PRKA – Phosphoribulokinase, chloroplastic, Chlamydomonas reinhardtii

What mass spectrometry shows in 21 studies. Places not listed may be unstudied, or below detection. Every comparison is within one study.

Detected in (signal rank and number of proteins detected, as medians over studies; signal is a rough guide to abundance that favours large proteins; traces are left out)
- cultured cells; rank 56 of 2600 (18 studies, middle half 43 to 79)

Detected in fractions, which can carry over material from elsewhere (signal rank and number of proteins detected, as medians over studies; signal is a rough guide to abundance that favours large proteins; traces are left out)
- cultured cells, culture medium; rank 160 of 690 (1 study)
- cultured cells, membranes; rank 280 of 1800 (1 study)
- cultured cells, thylakoids; rank 420 of 2200 (1 study)

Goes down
- very low CO2 (24 h) vs high CO2, in wild type, in Chlamydomonas reinhardtii CC-4349 cells grown photoautotrophically: 2.1-fold (n=6)
- CP12 deletion vs wild type, at high CO2, in Chlamydomonas reinhardtii CC-4349 cells grown photoautotrophically: 1.8-fold (n=6)